# Arabidopsis thaliana TET3 (Tetraspanin-3)

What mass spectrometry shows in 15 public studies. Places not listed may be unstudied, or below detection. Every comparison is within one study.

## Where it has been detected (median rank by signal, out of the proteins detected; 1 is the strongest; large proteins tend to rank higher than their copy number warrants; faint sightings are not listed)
root | no. 1400 of 6600 (5 studies, 1400 to 3000)
seedling | no. 2500 of 5000 (5 studies, 1700 to 4000)
shoot | no. 3000 of 6000 (3 studies, 1700 to 3700)
whole plant | no. 4400 of 6500 (3 studies, 3200 to 6100)

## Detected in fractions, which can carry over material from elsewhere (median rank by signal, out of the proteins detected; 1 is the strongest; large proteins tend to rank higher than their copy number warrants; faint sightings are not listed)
cultured cells, clathrin-coated vesicles | no. 72 of 3400 (1 study)
root, plasma membrane | no. 890 of 4800 (1 study)

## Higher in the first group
whole seedlings of Arabidopsis thaliana Col-0 grown 3 days in the dark | 24 h white light vs 0 h (etiolated) | 1.7x (n=3)
whole seedlings of Arabidopsis thaliana Col-0 grown 3 days in the dark | 48 h white light vs 0 h (etiolated) | 2.1x (n=3)
whole seedlings of Arabidopsis thaliana Col-0 grown 3 days in the dark | 72 h white light vs 0 h (etiolated) | 1.7x (n=3)
whole seedlings of Arabidopsis thaliana Col-0 grown 3 days in the dark | 96 h white light vs 0 h (etiolated) | 1.6x (n=3)
Arabidopsis thaliana Col-0 plants | nitrogen starvation vs control with nitrogen | 2.4x (n=4)
Arabidopsis thaliana plants | nitrogen starvation vs control with nitrogen, in atg5 knockout | 2.3x (n=4)
Arabidopsis thaliana plants | nitrogen starvation vs control with nitrogen, in atg7 knockout | 1.7x (n=4)
Arabidopsis thaliana plants | nitrogen starvation vs control with nitrogen, in atg8 nine-gene mutant | 1.8x (n=4)

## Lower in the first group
leaves of 28-day-old Arabidopsis thaliana plants | pNHP1 line vs wild type | 1.7x (n=3)
leaves of 28-day-old Arabidopsis thaliana plants | pNHP2 line vs wild type | 2.2x (n=3)
Arabidopsis thaliana plants | carbon starvation vs control with carbon, in atg8 nine-gene mutant | 1.9x (n=4)